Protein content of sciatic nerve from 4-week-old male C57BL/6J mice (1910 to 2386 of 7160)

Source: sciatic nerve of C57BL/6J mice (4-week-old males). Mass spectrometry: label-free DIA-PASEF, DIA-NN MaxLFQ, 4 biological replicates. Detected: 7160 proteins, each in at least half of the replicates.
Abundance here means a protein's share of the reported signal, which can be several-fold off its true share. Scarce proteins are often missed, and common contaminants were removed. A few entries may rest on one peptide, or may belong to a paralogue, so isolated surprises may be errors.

| Gene name | Name | Abundance (ppm) |
| --- | --- | --- |
| Pitpnb | Phosphatidylinositol transfer protein beta isoform | 67 |
| Nrbp2 | Nuclear receptor-binding protein 2 | 67 |
| Tmem19 | Transmembrane protein 19 | 67 |
| Snx7 | Sorting nexin-7 | 67 |
| Thrap3 | Thyroid hormone receptor-associated protein 3 | 67 |
| Cr1l | Complement component receptor 1-like protein | 67 |
| Strn3 | Striatin-3 | 67 |
| Rpl38 | Large ribosomal subunit protein eL38 | 67 |
| Galm | Galactose mutarotase | 67 |
| Hexa | Beta-hexosaminidase subunit alpha | 67 |
| Aimp1 | Aminoacyl tRNA synthase complex-interacting multifunctional protein 1 | 67 |
| Actn3 | Alpha-actinin-3 | 67 |
| Stard9 | StAR-related lipid transfer protein 9 | 67 |
| Raly | RNA-binding protein Raly | 67 |
| Clint1 | Clathrin interactor 1 | 66 |
| Elmo1/Elmo2 | Engulfment and cell motility protein 1 | 66 |
| Dst | Dystonin | 66 |
| Erc1 | ELKS/Rab6-interacting/CAST family member 1 | 66 |
| Fubp1 | Far upstream element-binding protein 1 | 66 |
| Lrrc47 | Leucine-rich repeat-containing protein 47 | 66 |
| Ppfia3 | Liprin-alpha-3 | 66 |
| Prnp | Major prion protein | 66 |
| Gnpda2 | Glucosamine-6-phosphate deaminase 2 | 66 |
| Procr | Endothelial protein C receptor | 66 |
| Efhd2 | EF-hand domain-containing protein D2 | 66 |
| Slk | STE20-like serine/threonine-protein kinase | 66 |
| Gjb1 | Gap junction beta-1 protein | 66 |
| Acsl6 | Long-chain-fatty-acid--CoA ligase 6 | 66 |
| Eea1 | Early endosome antigen 1 | 66 |
| Wasl | Actin nucleation-promoting factor WASL | 66 |
| Cpt2 | Carnitine O-palmitoyltransferase 2, mitochondrial | 66 |
| Ufd1 | Ubiquitin recognition factor in ER-associated degradation protein 1 | 66 |
| Septin3 | Neuronal-specific septin-3 | 66 |
| Myo6 | Unconventional myosin-VI | 66 |
| Iars1 | Isoleucine--tRNA ligase, cytoplasmic | 65 |
| Camk2g | Calcium/calmodulin-dependent protein kinase type II subunit gamma | 65 |
| Spcs3 | Signal peptidase complex subunit 3 | 65 |
| Trmt112 | Multifunctional methyltransferase subunit TRM112-like protein | 65 |
| Pdlim4 | PDZ and LIM domain protein 4 | 65 |
| Sgtb | Small glutamine-rich tetratricopeptide repeat-containing protein beta | 65 |
| Fmo2 | Dimethylaniline monooxygenase [N-oxide-forming] 2 | 65 |
| Ppp1r12a | Protein phosphatase 1 regulatory subunit 12A | 65 |
| Fmo1 | Flavin-containing monooxygenase 1 | 65 |
| Qsox1 | Sulfhydryl oxidase 1 | 65 |
| Abhd4 | (Lyso)-N-acylphosphatidylethanolamine lipase | 65 |
| Sec11a | Signal peptidase complex catalytic subunit SEC11A | 65 |
| Ccdc6 | Coiled-coil domain-containing protein 6 | 65 |
| Dhrs7b | Dehydrogenase/reductase SDR family member 7B | 65 |
| Stard10 | START domain-containing protein 10 | 65 |
| Rps6ka1/Rps6ka2/Rps6ka3 | Ribosomal protein S6 kinase alpha-1 | 64 |
| Atp6v0a1 | V-type proton ATPase 116 kDa subunit a 1 | 64 |
| Mfap5 | Microfibrillar-associated protein 5 | 64 |
| Cul1 | Cullin-1 | 64 |
| Sqor | Sulfide:quinone oxidoreductase, mitochondrial | 64 |
| Kcna1 | Potassium voltage-gated channel subfamily A member 1 | 64 |
| Rabif | Guanine nucleotide exchange factor MSS4 | 64 |
| Sbf2 | Myotubularin-related protein 13 | 64 |
| Hsdl2 | Hydroxysteroid dehydrogenase-like protein 2 | 64 |
| Ghitm | Growth hormone-inducible transmembrane protein | 64 |
| Hnrnpa0 | Heterogeneous nuclear ribonucleoprotein A0 | 64 |
| Epn2 | Epsin-2 | 64 |
| Bag5 | BAG family molecular chaperone regulator 5 | 64 |
| Adi1 | Acireductone dioxygenase | 64 |
| Cntfr | Ciliary neurotrophic factor receptor subunit alpha | 64 |
| Ndufa7 | NADH dehydrogenase [ubiquinone] 1 alpha subcomplex subunit 7 | 64 |
| Ptpre | Receptor-type tyrosine-protein phosphatase epsilon | 64 |
| Eif2a | Eukaryotic translation initiation factor 2A | 63 |
| Dock11/Dock9 | Dedicator of cytokinesis protein 11 | 63 |
| Spag9 | C-Jun-amino-terminal kinase-interacting protein 4 | 63 |
| Nhlrc2 | NHL repeat-containing protein 2 | 63 |
| Mecp2 | Methyl-CpG-binding protein 2 | 63 |
| Rhoc | Rho-related GTP-binding protein RhoC | 63 |
| Cdk5 | Cyclin-dependent kinase 5 | 63 |
| Creld1 | Protein disulfide isomerase Creld1 | 63 |
| Sirpa | Tyrosine-protein phosphatase non-receptor type substrate 1 | 63 |
| Ttc1 | Tetratricopeptide repeat protein 1 | 63 |
| Gaa | Lysosomal alpha-glucosidase | 63 |
| Itm2b | Integral membrane protein 2B | 63 |
| Dnajb4 | DnaJ homolog subfamily B member 4 | 63 |
| Nme3 | Nucleoside diphosphate kinase 3 | 63 |
| Plin4 | Perilipin-4 | 63 |
| Dlg1 | Disks large homolog 1 | 62 |
| Dnajb1 | DnaJ homolog subfamily B member 1 | 62 |
| Cpq | Carboxypeptidase Q | 62 |
| Pex19 | Peroxisomal biogenesis factor 19 | 62 |
| Mat1a/Mat2a | S-adenosylmethionine synthase isoform type-1 | 62 |
| Uba6 | Ubiquitin-like modifier-activating enzyme 6 | 62 |
| Carns1 | Carnosine synthase 1 | 62 |
| Lgmn | Legumain | 62 |
| Snrpg | Small nuclear ribonucleoprotein G | 62 |
| Arap1 | Arf-GAP with Rho-GAP domain, ANK repeat and PH domain-containing protein 1 | 62 |
| Plekho2 | Pleckstrin homology domain-containing family O member 2 | 62 |
| Scamp4 | Secretory carrier-associated membrane protein 4 | 62 |
| Cpt1a | Carnitine O-palmitoyltransferase 1, liver isoform | 62 |
| Tnfrsf21 | Tumor necrosis factor receptor superfamily member 21 | 62 |
| Apip | Methylthioribulose-1-phosphate dehydratase | 62 |
| Sae1 | SUMO-activating enzyme subunit 1 | 62 |
| Gsk3a/Gsk3b | Glycogen synthase kinase-3 alpha | 62 |
| Abcb1a | ATP-dependent translocase ABCB1 | 62 |
| Cpb2 | Carboxypeptidase B2 | 62 |
| Dctn4 | Dynactin subunit 4 | 62 |
| Csnk2a1 | Casein kinase II subunit alpha | 61 |
| Pfdn2 | Prefoldin subunit 2 | 61 |
| Numa1 | Nuclear mitotic apparatus protein 1 | 61 |
| Tmem258 | Dolichyl-diphosphooligosaccharide--protein glycosyltransferase subunit TMEM258 | 61 |
| Naa15 | N-alpha-acetyltransferase 15, NatA auxiliary subunit | 61 |
| Pak1 | Serine/threonine-protein kinase PAK 1 | 61 |
| Epb41/Epb41l1 | Protein 4.1 | 61 |
| Chmp6 | Charged multivesicular body protein 6 | 61 |
| Aga | N(4)-(beta-N-acetylglucosaminyl)-L-asparaginase | 61 |
| Ndufa2 | NADH dehydrogenase [ubiquinone] 1 alpha subcomplex subunit 2 | 61 |
| Itih3 | Inter-alpha-trypsin inhibitor heavy chain H3 | 61 |
| Tom1 | Target of Myb1 membrane trafficking protein | 61 |
| Eif2s3x/Eif2s3y | Eukaryotic translation initiation factor 2 subunit 3, X-linked | 61 |
| Farp1 | FERM, ARHGEF and pleckstrin domain-containing protein 1 | 61 |
| Vamp8 | Vesicle-associated membrane protein 8 | 61 |
| Rps27l | Small ribosomal subunit protein eS27-like | 61 |
| Strn | Striatin | 61 |
| Sspn | Sarcospan | 61 |
| Puf60 | Poly(U)-binding-splicing factor PUF60 | 61 |
| Csnk2a2 | Casein kinase II subunit alpha' | 61 |
| Agap3 | Arf-GAP with GTPase, ANK repeat and PH domain-containing protein 3 | 61 |
| Slc25a13 | Electrogenic aspartate/glutamate antiporter SLC25A13, mitochondrial | 61 |
| Pir | Pirin | 61 |
| Prepl | Prolyl endopeptidase-like | 61 |
| Rnf14 | E3 ubiquitin-protein ligase RNF14 | 61 |
| Lypla1 | Acyl-protein thioesterase 1 | 61 |
| Hepacam | Hepatic and glial cell adhesion molecule | 61 |
| Pck2 | Phosphoenolpyruvate carboxykinase [GTP], mitochondrial | 61 |
| Cfi | Complement factor I | 61 |
| Gfus | GDP-L-fucose synthase | 60 |
| Hspa12b | Heat shock 70 kDa protein 12B | 60 |
| Scamp3 | Secretory carrier-associated membrane protein 3 | 60 |
| Igsf8 | Immunoglobulin superfamily member 8 | 60 |
| Abhd14b | Putative protein-lysine deacylase ABHD14B | 60 |
| Ube2r2 | Ubiquitin-conjugating enzyme E2 R2 | 60 |
| Slmap | Sarcolemmal membrane-associated protein | 60 |
| Mtmr9 | Myotubularin-related protein 9 | 60 |
| Efl1 | Elongation factor-like GTPase 1 | 60 |
| Dnaja1 | DnaJ homolog subfamily A member 1 | 60 |
| Lsm5 | U6 snRNA-associated Sm-like protein LSm5 | 60 |
| Glb1 | Beta-galactosidase | 60 |
| Mpdu1 | Mannose-P-dolichol utilization defect 1 protein | 60 |
| Aamdc | Mth938 domain-containing protein | 60 |
| Klkb1 | Plasma kallikrein | 60 |
| Gfpt1/Gfpt2 | Glutamine--fructose-6-phosphate aminotransferase [isomerizing] 1 | 60 |
| Arhgap17 | Rho GTPase-activating protein 17 | 60 |
| Psen1/Psen2 | Presenilin-1 | 60 |
| Arrb1 | Beta-arrestin-1 | 60 |
| Jup | Junction plakoglobin | 60 |
| Uba3 | NEDD8-activating enzyme E1 catalytic subunit | 60 |
| Luc7l2 | Putative RNA-binding protein Luc7-like 2 | 60 |
| Eci2 | Enoyl-CoA delta isomerase 2 | 60 |
| Clasp1 | CLIP-associating protein 1 | 60 |
| Tmx4 | Thioredoxin-related transmembrane protein 4 | 60 |
| Pcna | Proliferating cell nuclear antigen | 60 |
| Ccny | Cyclin-Y | 59 |
| Lpp | Lipoma-preferred partner homolog | 59 |
| Dek | Protein DEK | 59 |
| Cd163 | Scavenger receptor cysteine-rich type 1 protein M130 | 59 |
| Ebp | 3-beta-hydroxysteroid-Delta(8),Delta(7)-isomerase | 59 |
| Tst | Thiosulfate sulfurtransferase | 59 |
| Plekha7 | Pleckstrin homology domain-containing family A member 7 | 59 |
| Tmx2 | Thioredoxin-related transmembrane protein 2 | 59 |
| Tmem65 | Transmembrane protein 65 | 59 |
| Cma1 | Chymase | 59 |
| Gna14 | Guanine nucleotide-binding protein subunit alpha-14 | 59 |
| Ap3d1 | AP-3 complex subunit delta-1 | 59 |
| Ncald | Neurocalcin-delta | 59 |
| Gorasp2 | Golgi reassembly-stacking protein 2 | 59 |
| Rps6ka3 | Ribosomal protein S6 kinase alpha-3 | 58 |
| Rnpep | Aminopeptidase B | 58 |
| Abraxas2 | BRISC complex subunit Abraxas 2 | 58 |
| Msmo1 | Methylsterol monooxygenase 1 | 58 |
| Scg2 | Secretogranin-2 | 58 |
| Nmt1 | Glycylpeptide N-tetradecanoyltransferase 1 | 58 |
| Pi16 | Peptidase inhibitor 16 | 58 |
| Vbp1 | Prefoldin subunit 3 | 58 |
| Fa2h | Fatty acid 2-hydroxylase | 58 |
| Lipe | Hormone-sensitive lipase | 58 |
| Thbs3/Thbs4 | Thrombospondin-3 | 58 |
| Prkcd | Protein kinase C delta type | 58 |
| Ppip5k2 | Inositol hexakisphosphate and diphosphoinositol-pentakisphosphate kinase 2 | 58 |
| Plxnb3 | Plexin-B3 | 58 |
| Strn4 | Striatin-4 | 58 |
| Tm9sf4 | Transmembrane 9 superfamily member 4 | 58 |
| Micos13 | MICOS complex subunit MIC13 | 58 |
| Cdh13 | Cadherin-13 | 58 |
| Opa3 | Optic atrophy 3 protein homolog | 57 |
| Gatd1 | Glutamine amidotransferase-like class 1 domain-containing protein 1 | 57 |
| Uap1 | UDP-N-acetylhexosamine pyrophosphorylase | 57 |
| Ipo5 | Importin-5 | 57 |
| Sf3b3 | Splicing factor 3B subunit 3 | 57 |
| Ndufab1 | Acyl carrier protein, mitochondrial | 57 |
| Gna12 | Guanine nucleotide-binding protein subunit alpha-12 | 57 |
| Twf2 | Twinfilin-2 | 57 |
| Luc7l/Luc7l2 | Putative RNA-binding protein Luc7-like 1 | 57 |
| Cbr3 | Carbonyl reductase [NADPH] 3 | 57 |
| Pip4k2b | Phosphatidylinositol 5-phosphate 4-kinase type-2 beta | 57 |
| Stk10 | Serine/threonine-protein kinase 10 | 57 |
| Ipo4 | Importin-4 | 57 |
| Rpl29 | Large ribosomal subunit protein eL29 | 57 |
| Srprb | Signal recognition particle receptor subunit beta | 57 |
| Wnk1 | Serine/threonine-protein kinase WNK1 | 57 |
| Tm9sf3 | Transmembrane 9 superfamily member 3 | 57 |
| Ctps1 | CTP synthase 1 | 57 |
| Ppp2r5b | Serine/threonine-protein phosphatase 2A 56 kDa regulatory subunit beta isoform | 57 |
| Eif3m | Eukaryotic translation initiation factor 3 subunit M | 57 |
| Amdhd2 | N-acetylglucosamine-6-phosphate deacetylase | 56 |
| Esyt2 | Extended synaptotagmin-2 | 56 |
| Itprid2 | Protein ITPRID2 | 56 |
| Nudt21 | Cleavage and polyadenylation specificity factor subunit 5 | 56 |
| Rbms2 | RNA-binding motif, single-stranded-interacting protein 2 | 56 |
| Mybpc2 | Myosin-binding protein C, fast-type | 56 |
| Psmb8 | Proteasome subunit beta type-8 | 56 |
| Serpina3n | Serine protease inhibitor A3N | 56 |
| Trim2 | Tripartite motif-containing protein 2 | 56 |
| Ndufa6 | NADH dehydrogenase [ubiquinone] 1 alpha subcomplex subunit 6 | 56 |
| Emc1 | ER membrane protein complex subunit 1 | 56 |
| Ubl4a | Ubiquitin-like protein 4A | 56 |
| Ttc4 | Tetratricopeptide repeat protein 4 | 56 |
| Maged1 | Melanoma-associated antigen D1 | 56 |
| Plod3 | Multifunctional procollagen lysine hydroxylase and glycosyltransferase LH3 | 56 |
| Prxl2b | Prostamide/prostaglandin F synthase | 56 |
| Pef1 | Peflin | 56 |
| Tbc1d9b | TBC1 domain family member 9B | 56 |
| Chp1 | Calcineurin B homologous protein 1 | 56 |
| Ahcyl2 | Putative adenosylhomocysteinase 3 | 56 |
| Snx9 | Sorting nexin-9 | 56 |
| Mtpn | Myotrophin | 55 |
| Cbfb | Core-binding factor subunit beta | 55 |
| Ermp1 | Endoplasmic reticulum metallopeptidase 1 | 55 |
| Dclk1 | Serine/threonine-protein kinase DCLK1 | 55 |
| Ndufb2 | NADH dehydrogenase [ubiquinone] 1 beta subcomplex subunit 2, mitochondrial | 55 |
| Scpep1 | Retinoid-inducible serine carboxypeptidase | 55 |
| Stk3 | Serine/threonine-protein kinase 3 | 55 |
| Dnajb11 | DnaJ homolog subfamily B member 11 | 55 |
| Gstt1 | Glutathione S-transferase theta-1 | 55 |
| Tmem30a | Cell cycle control protein 50A | 55 |
| Tmod1 | Tropomodulin-1 | 55 |
| Svs4 | Seminal vesicle secretory protein 4 | 55 |
| Sf3b1 | Splicing factor 3B subunit 1 | 55 |
| Ambp | Protein AMBP | 55 |
| Copz1 | Coatomer subunit zeta-1 | 55 |
| Tmbim1 | Protein lifeguard 3 | 55 |
| Gmds | GDP-mannose 4,6 dehydratase | 55 |
| Thbs2 | Thrombospondin-2 | 55 |
| Fgl2 | Fibroleukin | 55 |
| Pabpn1 | Polyadenylate-binding protein 2 | 55 |
| Cad | Multifunctional protein CAD | 55 |
| Mylk | Myosin light chain kinase, smooth muscle | 55 |
| Ybx3 | Y-box-binding protein 3 | 55 |
| Entpd1 | Ectonucleoside triphosphate diphosphohydrolase 1 | 55 |
| Nucb2 | Nucleobindin-2 | 55 |
| Umps | Uridine 5'-monophosphate synthase | 55 |
| Emc8 | ER membrane protein complex subunit 8 | 55 |
| Farsb | Phenylalanine--tRNA ligase beta subunit | 55 |
| Pls1/Pls3 | Plastin-1 | 55 |
| Chdh | Choline dehydrogenase, mitochondrial | 55 |
| Mccc2 | Methylcrotonoyl-CoA carboxylase beta chain, mitochondrial | 55 |
| Pcca | Propionyl-CoA carboxylase alpha chain, mitochondrial | 55 |
| Mri1 | Methylthioribose-1-phosphate isomerase | 55 |
| Ccdc93 | Coiled-coil domain-containing protein 93 | 54 |
| Ap3b1 | AP-3 complex subunit beta-1 | 54 |
| Dazap1 | DAZ-associated protein 1 | 54 |
| Otud7b | OTU domain-containing protein 7B | 54 |
| Efemp2 | EGF-containing fibulin-like extracellular matrix protein 2 | 54 |
| Tcp11l1 | T-complex protein 11-like protein 1 | 54 |
| Sardh | Sarcosine dehydrogenase, mitochondrial | 54 |
| Sf3a2 | Splicing factor 3A subunit 2 | 54 |
| Larp1 | La-related protein 1 | 54 |
| Huwe1 | E3 ubiquitin-protein ligase HUWE1 | 54 |
| RTRAF | RNA transcription, translation and transport factor protein | 54 |
| Hmgcl | Hydroxymethylglutaryl-CoA lyase, mitochondrial | 54 |
| Alcam | CD166 antigen | 54 |
| Mob1a/Mob1b | MOB kinase activator 1A | 54 |
| U2af2 | Splicing factor U2AF 65 kDa subunit | 54 |
| Tbl2 | Transducin beta-like protein 2 | 54 |
| Ppm1f | Protein phosphatase 1F | 54 |
| Ndufb7 | NADH dehydrogenase [ubiquinone] 1 beta subcomplex subunit 7 | 54 |
| Carhsp1 | Calcium-regulated heat stable protein 1 | 54 |
| Ogt | UDP-N-acetylglucosamine--peptide N-acetylglucosaminyltransferase 110 kDa subunit | 54 |
| Ttc38 | Tetratricopeptide repeat protein 38 | 54 |
| Otud6b | Deubiquitinase OTUD6B | 54 |
| Fxyd2 | Sodium/potassium-transporting ATPase subunit gamma | 54 |
| Cyfip2 | Cytoplasmic FMR1-interacting protein 2 | 54 |
| Arhgap31 | Rho GTPase-activating protein 31 | 54 |
| Pdk3 | [Pyruvate dehydrogenase (acetyl-transferring)] kinase isozyme 3, mitochondrial | 54 |
| Prkacb | cAMP-dependent protein kinase catalytic subunit beta | 54 |
| Eps15l1 | Epidermal growth factor receptor substrate 15-like 1 | 54 |
| Ppp5c | Serine/threonine-protein phosphatase 5 | 53 |
| Smc3 | Structural maintenance of chromosomes protein 3 | 53 |
| Gca | Grancalcin | 53 |
| Sec14l2 | SEC14-like protein 2 | 53 |
| Wdcp | WD repeat and coiled-coil-containing protein | 53 |
| Agpat4 | 1-acyl-sn-glycerol-3-phosphate acyltransferase delta | 53 |
| Sec13 | Protein SEC13 homolog | 53 |
| Srp54 | Signal recognition particle subunit SRP54 | 53 |
| Numb | Protein numb homolog | 53 |
| Taok1/Taok3 | Serine/threonine-protein kinase TAO1 | 53 |
| Dab2 | Disabled homolog 2 | 53 |
| Adam23 | Disintegrin and metalloproteinase domain-containing protein 23 | 53 |
| Emc2 | ER membrane protein complex subunit 2 | 53 |
| Ppp2r5e | Serine/threonine-protein phosphatase 2A 56 kDa regulatory subunit epsilon isoform | 53 |
| Glg1 | Golgi apparatus protein 1 | 53 |
| Fkbp8 | Peptidyl-prolyl cis-trans isomerase FKBP8 | 53 |
| Enah | Protein enabled homolog | 53 |
| Acrbp | Acrosin-binding protein | 53 |
| Itsn1 | Intersectin-1 | 53 |
| Tuba8 | Tubulin alpha-8 chain | 53 |
| Ddx19a | ATP-dependent RNA helicase DDX19A | 53 |
| Stam | Signal transducing adapter molecule 1 | 52 |
| Atp8a1 | Phospholipid-transporting ATPase IA | 52 |
| Myo7a | Unconventional myosin-VIIa | 52 |
| Cars1 | Cysteine--tRNA ligase, cytoplasmic | 52 |
| Tmed5 | Transmembrane emp24 domain-containing protein 5 | 52 |
| Ilf2 | Interleukin enhancer-binding factor 2 | 52 |
| Rai14 | Ankycorbin | 52 |
| Pacsin3 | Protein kinase C and casein kinase II substrate protein 3 | 52 |
| Fkbp5 | Peptidyl-prolyl cis-trans isomerase FKBP5 | 52 |
| Adprs | ADP-ribosylhydrolase ARH3 | 52 |
| Cyp39a1 | 24-hydroxycholesterol 7-alpha-hydroxylase | 52 |
| Tm7sf2 | Delta(14)-sterol reductase TM7SF2 | 52 |
| Cygb | Cytoglobin | 52 |
| Pcbd2 | Pterin-4-alpha-carbinolamine dehydratase 2 | 52 |
| Ppp1cc | Serine/threonine-protein phosphatase PP1-gamma catalytic subunit | 52 |
| Actl6a | Actin-like protein 6A | 52 |
| Lnpk | Endoplasmic reticulum junction formation protein lunapark | 52 |
| Tbc1d17 | TBC1 domain family member 17 | 52 |
| Efemp1 | EGF-containing fibulin-like extracellular matrix protein 1 | 52 |
| Smarca5 | SWI/SNF-related matrix-associated actin-dependent regulator of chromatin subfamily A member 5 | 52 |
| Cask | Peripheral plasma membrane protein CASK | 52 |
| Cdh2 | Cadherin-2 | 52 |
| Kpna4 | Importin subunit alpha-3 | 52 |
| Lonp1 | Lon protease homolog, mitochondrial | 51 |
| Numbl | Numb-like protein | 51 |
| Pithd1 | PITH domain-containing protein 1 | 51 |
| Gcsh | Glycine cleavage system H protein, mitochondrial | 51 |
| Tmem109 | Voltage-gated monoatomic cation channel TMEM109 | 51 |
| Dr1 | Protein Dr1 | 51 |
| FAM120A | Constitutive coactivator of PPAR-gamma-like protein 1 | 51 |
| Selenoi | Ethanolaminephosphotransferase 1 | 51 |
| Sf3a1 | Splicing factor 3A subunit 1 | 51 |
| Arglu1 | Arginine and glutamate-rich protein 1 | 51 |
| Tra2b | Transformer-2 protein homolog beta | 51 |
| Cfd | Complement factor D | 51 |
| Vps36 | Vacuolar protein-sorting-associated protein 36 | 51 |
| Hnmt | Histamine N-methyltransferase | 51 |
| Rbm39 | RNA-binding protein 39 | 51 |
| Diablo | Diablo IAP-binding mitochondrial protein | 51 |
| Snrnp200 | U5 small nuclear ribonucleoprotein 200 kDa helicase | 51 |
| Engase | Cytosolic endo-beta-N-acetylglucosaminidase | 51 |
| Hnrnpll | Heterogeneous nuclear ribonucleoprotein L-like | 51 |
| Sephs1 | Selenide, water dikinase 1 | 51 |
| F12 | Coagulation factor XII | 51 |
| Lancl2 | LanC-like protein 2 | 51 |
| Edf1 | Endothelial differentiation-related factor 1 | 51 |
| Mindy2 | Ubiquitin carboxyl-terminal hydrolase MINDY-2 | 51 |
| Snrpa1 | U2 small nuclear ribonucleoprotein A' | 51 |
| Zmpste24 | CAAX prenyl protease 1 homolog | 51 |
| Inmt | Indolethylamine N-methyltransferase | 51 |
| Aatk | Serine/threonine-protein kinase LMTK1 | 51 |
| Rab3d | Ras-related protein Rab-3D | 51 |
| Tspan15 | Tetraspanin-15 | 51 |
| Tmem119 | Transmembrane protein 119 | 51 |
| Papss2 | Bifunctional 3'-phosphoadenosine 5'-phosphosulfate synthase 2 | 51 |
| Asap1 | Arf-GAP with SH3 domain, ANK repeat and PH domain-containing protein 1 | 51 |
| Pde6d | Retinal rod rhodopsin-sensitive cGMP 3',5'-cyclic phosphodiesterase subunit delta | 51 |
| Cplx1 | Complexin-1 | 51 |
| Tnpo1/Tnpo2 | Transportin-1 | 51 |
| Stt3b | Dolichyl-diphosphooligosaccharide--protein glycosyltransferase subunit STT3B | 51 |
| Dnajc5 | DnaJ homolog subfamily C member 5 | 50 |
| Hmgb3 | High mobility group protein B3 | 50 |
| Macf1 |  | 50 |
| Sema6d | Semaphorin-6D | 50 |
| Nt5e | 5'-nucleotidase | 50 |
| Coq9 | Ubiquinone biosynthesis protein COQ9, mitochondrial | 50 |
| Rcc2 | Protein RCC2 | 50 |
| Arvcf | Splicing regulator ARVCF | 50 |
| Tor1aip1 | Torsin-1A-interacting protein 1 | 50 |
| Mpst | 3-mercaptopyruvate sulfurtransferase | 50 |
| Srsf5 | Serine/arginine-rich splicing factor 5 | 50 |
| Rilp | Rab-interacting lysosomal protein | 50 |
| Srp68 | Signal recognition particle subunit SRP68 | 50 |
| Atp5mk | ATP synthase F(0) complex subunit k, mitochondrial | 50 |
| Pafah1b3 | Platelet-activating factor acetylhydrolase IB subunit alpha1 | 50 |
| Coro1c | Coronin-1C | 50 |
| Comtd1 | Catechol O-methyltransferase domain-containing protein 1 | 50 |
| Sf3a3 | Splicing factor 3A subunit 3 | 50 |
| Scrn3 | Secernin-3 | 50 |
| Bri3bp | BRI3-binding protein | 50 |
| Egfr | Epidermal growth factor receptor | 50 |
| Abi2 | Abl interactor 2 | 50 |
| Asph | Aspartyl/asparaginyl beta-hydroxylase | 50 |
| Gdap1l1 | Ganglioside-induced differentiation-associated protein 1-like 1 | 49 |
| Kifbp | KIF-binding protein | 49 |
| Pf4 | Platelet factor 4 | 49 |
| Celf2 | CUGBP Elav-like family member 2 | 49 |
| Cdk20/Fgfr1/Fyn/… | Cyclin-dependent kinase 20 | 49 |
| Hsdl1 | Inactive hydroxysteroid dehydrogenase-like protein 1 | 49 |
| Rdh14 | Retinol dehydrogenase 14 | 49 |
| Naca |  | 49 |
| Lars1 | Leucine--tRNA ligase, cytoplasmic | 49 |
| Tbc1d15 | TBC1 domain family member 15 | 49 |
| Ktn1 | Kinectin | 49 |
| Inpp4a | Inositol polyphosphate-4-phosphatase type I A | 49 |
| Pfas | Phosphoribosylformylglycinamidine synthase | 49 |
| Atxn2l | Ataxin-2-like protein | 49 |
| Rangap1 | Ran GTPase-activating protein 1 | 49 |
| Sec23ip | SEC23-interacting protein | 49 |
| Abcd3 | ATP-binding cassette sub-family D member 3 | 49 |
| Rela | Transcription factor p65 | 49 |
| Armc6 | Armadillo repeat-containing protein 6 | 49 |
| Rpl22l1 | Ribosomal protein eL22-like 1 | 49 |
| Farsa | Phenylalanine--tRNA ligase alpha subunit | 49 |
| Ndufaf2 | NADH dehydrogenase [ubiquinone] 1 alpha subcomplex assembly factor 2 | 49 |
| Tma7 | Translation machinery-associated protein 7 | 49 |
| Bcap29 | B-cell receptor-associated protein 29 | 49 |
| Rabggtb | Geranylgeranyl transferase type-2 subunit beta | 49 |
| Soga3 |  | 49 |
| Nop58 | Nucleolar protein 58 | 49 |
| Arih1 | E3 ubiquitin-protein ligase ARIH1 | 49 |
| Colgalt1 | Procollagen galactosyltransferase 1 | 49 |
| Sult4a1 | Sulfotransferase 4A1 | 49 |
| Cmpk2 | UMP-CMP kinase 2, mitochondrial | 49 |
| Clec10a | C-type lectin domain family 10 member A | 49 |
| Exoc1 | Exocyst complex component 1 | 49 |
| C1sa |  | 49 |
| Ppp3cb | Serine/threonine-protein phosphatase 2B catalytic subunit beta isoform | 49 |
| Parp3 | Protein mono-ADP-ribosyltransferase PARP3 | 49 |
| Pank1/Pank2/Pank3 | Pantothenate kinase 1 | 49 |
| Adrm1 | Proteasomal ubiquitin receptor ADRM1 | 48 |
| Ppp1r12b | Protein phosphatase 1 regulatory subunit 12B | 48 |
| Pygl/Pygm | Glycogen phosphorylase, liver form | 48 |
| Ptpra | Receptor-type tyrosine-protein phosphatase alpha | 48 |
| Pcbp4 | Poly(rC)-binding protein 4 | 48 |
| Ano2 | Anoctamin-2 | 48 |
| Gstm6 | Glutathione S-transferase Mu 6 | 48 |
| Ndufa1 | NADH dehydrogenase [ubiquinone] 1 alpha subcomplex subunit 1 | 48 |
| Xpo7 | Exportin-7 | 48 |
| Vasp | Vasodilator-stimulated phosphoprotein | 48 |
| Ttl | Tubulin--tyrosine ligase | 48 |
| Ralb | Ras-related protein Ral-B | 48 |
| Hebp2 | Heme-binding protein 2 | 48 |
| Cadm2 | Cell adhesion molecule 2 | 48 |
| Gpx8 | Probable glutathione peroxidase 8 | 48 |
| Casp3 | Caspase-3 | 48 |
| Fads1 | Acyl-CoA (8-3)-desaturase | 48 |
| Stk24/Stk26 | Serine/threonine-protein kinase 24 | 48 |
| Mob2 | MOB kinase activator 2 | 48 |
| Scamp2 | Secretory carrier-associated membrane protein 2 | 48 |
| Pten | Phosphatidylinositol 3,4,5-trisphosphate 3-phosphatase and dual-specificity protein phosphatase PTEN | 48 |
| Agt | Angiotensinogen | 48 |
| Ano10 | Anoctamin-10 | 48 |
| Myo1a/Myo1c | Unconventional myosin-Ia | 48 |
| Dpm1 | Dolichol-phosphate mannosyltransferase subunit 1 | 48 |
| Abcg2 | Broad substrate specificity ATP-binding cassette transporter ABCG2 | 48 |
| Hsd17b8 | (3R)-3-hydroxyacyl-CoA dehydrogenase | 48 |
| Edc4 | Enhancer of mRNA-decapping protein 4 | 48 |
| Enpep | Glutamyl aminopeptidase | 47 |
| Phf5a | PHD finger-like domain-containing protein 5A | 47 |
| Arpc5l | Actin-related protein 2/3 complex subunit 5-like protein | 47 |
| Golph3 | Golgi phosphoprotein 3 | 47 |
| Cyth1/Cyth2/Cyth3 | Cytohesin-1 | 47 |
| Crtap | Cartilage-associated protein | 47 |
| Atg7 | Ubiquitin-like modifier-activating enzyme ATG7 | 47 |
| Csnk1a1 | Casein kinase I isoform alpha | 47 |
| Oplah | 5-oxoprolinase | 47 |
| Ano6 | Anoctamin-6 | 47 |
| Ccar2 | Cell cycle and apoptosis regulator protein 2 | 47 |
| Cept1 | Choline/ethanolaminephosphotransferase 1 | 47 |
| Ddc | Aromatic-L-amino-acid decarboxylase | 47 |
| C1qc | Complement C1q subcomponent subunit C | 47 |
| Rbm8a | RNA-binding protein 8A | 47 |
| Gpc4 | Glypican-4 | 47 |
| Arfgap2 | ADP-ribosylation factor GTPase-activating protein 2 | 47 |
| Grb14 | Growth factor receptor-bound protein 14 | 47 |